Padi6 (Inactive protein-arginine deiminase type-6) in Mus musculus [Q8K3V4]

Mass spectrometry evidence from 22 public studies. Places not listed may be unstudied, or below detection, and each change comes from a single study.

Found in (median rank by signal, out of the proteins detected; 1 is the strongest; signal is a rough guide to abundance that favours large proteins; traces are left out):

* mini-oocytes | rank 1 of 6000 (1 study)
* full-grown oocytes | rank 1 of 3200 (2 studies)
* morula | rank 1 of 2400 (4 studies, 1 to 2)
* late 1-cell embryo | rank 2 of 5200 (2 studies, 1 to 2)
* 8-cell embryo | rank 1 of 1900 (4 studies, 1 to 2)
* 2-cell embryo | rank 1 of 1800 (2 studies)
* MII oocytes | rank 2 of 3800 (4 studies, 1 to 2)
* metaphase II oocytes | rank 1 of 1600 (1 study)
* late 2-cell embryo | rank 2 of 5200 (2 studies)
* 1-cell embryo | rank 2 of 2000 (2 studies, 1 to 2)
* 4-cell embryo | rank 2 of 1700 (4 studies, 1 to 2)
* oocytes and preimplantation embryos | rank 2 of 2600 (1 study)
* oocytes | rank 2 of 2000 (9 studies, middle half 1 to 9)
* blastocyst | rank 4 of 4200 (5 studies, 1 to 35)
* germinal vesicle oocytes | rank 10 of 3800 (2 studies, 1 to 20)
* ovary | rank 150 of 6900 (2 studies, 33 to 260)

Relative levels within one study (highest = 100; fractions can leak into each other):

* 8-cell embryo 100, metaphase II oocytes 95, morula 89, 4-cell embryo 87, down to blastocyst 45
* 4-cell embryo 100, morula 99, late 2-cell embryo 92, late 1-cell embryo 88, down to blastocyst 31

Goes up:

* CPT1 inhibitor vs none, both under mTOR inhibitor for 5 days, in single pre-implantation mouse embryos: 2x (n=4)
* postnatal day 5 vs day 2, in oocytes isolated from mouse ovaries: 20x (n=6)
* postnatal day 10 vs day 5, in oocytes isolated from mouse ovaries: 1.7x (n=6)

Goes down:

* blastocyst vs full-grown oocyte, in blastocysts from C57BL/6J female x PWK/PhJ male mice, cultured in vitro from 8-cell embryos vs full-grown oocytes of C57BL/6J female mice: 5.4x (n=2)
* mTOR inhibitor (5 days) vs normal E4.5, in single pre-implantation mouse embryos: 7.1x (n=4)
* 4F mini-oocytes (day 21) vs in vivo fully grown oocytes, in oocyte-like cells (mini-oocytes) induced in culture from mouse embryonic stem cells vs fully grown oocytes collected from ovaries of mice: 2.7x (n=3)
* 8F mini-oocytes (day 21) vs in vivo fully grown oocytes, in oocyte-like cells (mini-oocytes) induced in culture from mouse embryonic stem cells vs fully grown oocytes collected from ovaries of mice: 2.1x (n=3)
* Padi6 homozygous knockout vs Padi6 heterozygous, in germinal vesicle oocytes of Padi6 mutant mice: 110x (n=3)